**MG 17:0**

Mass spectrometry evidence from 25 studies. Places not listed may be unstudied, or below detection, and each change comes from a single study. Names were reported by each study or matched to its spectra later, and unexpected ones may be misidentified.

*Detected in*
- blood plasma (Homo sapiens); 3 studies
- feces (Mus musculus); 2 studies
- colon contents (Mus musculus); 2 studies
- MDCK cells (Canis lupus familiaris); 1 study
- cerebrospinal fluid (Homo sapiens); 1 study
- liver (Homo sapiens); 1 study
- feces (Homo sapiens); 1 study
- hPSC-derived Schwann cells (Homo sapiens); 1 study
- fallopian tube epithelial cells (Homo sapiens); 1 study
- ovarian cancer cells (Homo sapiens); 1 study
- A375 cells (Homo sapiens); 1 study
- frontal cortex (Homo sapiens); 1 study
- epididymal adipose tissue (Mus musculus); 1 study
- liver (Mus musculus); 1 study
- skeletal muscle (Mus musculus); 1 study
- cecum (Mus musculus); 1 study
- cecum (Mus musculus with Bacteroides thetaiotaomicron); 1 study
- lung (Mus musculus); 1 study
- heart (Mus musculus); 1 study
- colon mucosa (Mus musculus); 1 study
- stomach contents (Mus musculus); 1 study
- proximal small intestine contents (Mus musculus); 1 study
- mid small intestine contents (Mus musculus); 1 study
- distal small intestine contents (Mus musculus); 1 study
- cecal contents (Mus musculus); 1 study
- cerebral cortex (Mus musculus); 1 study
- blood plasma (Rattus norvegicus); 1 study
- supraspinatus muscle (Rattus norvegicus); 1 study
- cultured cells (Staphylococcus aureus); 1 study
- feces (microbial community with Homo sapiens); 1 study

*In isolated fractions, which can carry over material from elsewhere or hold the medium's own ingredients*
- frontal cortex, extracellular vesicles (Homo sapiens); 1 study

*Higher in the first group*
- Bacteroides thetaiotaomicron VPI-5482 cultures grown in minimal medium with lactose | spt deletion vs wild type | 1.7-fold (n=3)
- lung tissue of adult male C57BL/6J mice | ozone vs air, both on control water | 1.7-fold (n=8)

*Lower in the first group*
- luminal contents of the cecum of C57BL/6 mice | amoxicillin vs vehicle | 2.1-fold (n=6)
- left supraspinatus muscle of rats | 60 days after rotator cuff tear vs before tear | 1.9-fold (n=5)